**Citrobacter rodentium rpoC – DNA-directed RNA polymerase subunit beta' [D2TTH0]**

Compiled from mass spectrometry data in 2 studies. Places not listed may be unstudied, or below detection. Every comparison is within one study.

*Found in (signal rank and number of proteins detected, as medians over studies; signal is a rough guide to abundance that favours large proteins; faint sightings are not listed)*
- colon epithelium (Mus musculus with Citrobacter rodentium); no. 3200 of 6300 (1 study)

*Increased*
- wild-type C. rodentium-attached cells (6 dpi) vs uninfected — EpCAM+ colonic epithelial cells sorted from distal colon of C57BL/6 mice — 15-fold (n=3)
- CRM12 C. rodentium-attached cells (6 dpi) vs uninfected — EpCAM+ colonic epithelial cells sorted from distal colon of C57BL/6 mice — 6.8-fold (n=3)
- C. rodentium-attached vs non-attached cells, wild-type infection at 6 dpi — EpCAM+ colonic epithelial cells sorted from distal colon of C57BL/6 mice — 11-fold (n=3)
- C. rodentium-attached vs non-attached cells, CRM12 infection at 6 dpi — EpCAM+ colonic epithelial cells sorted from distal colon of C57BL/6 mice — 4.5-fold (n=3)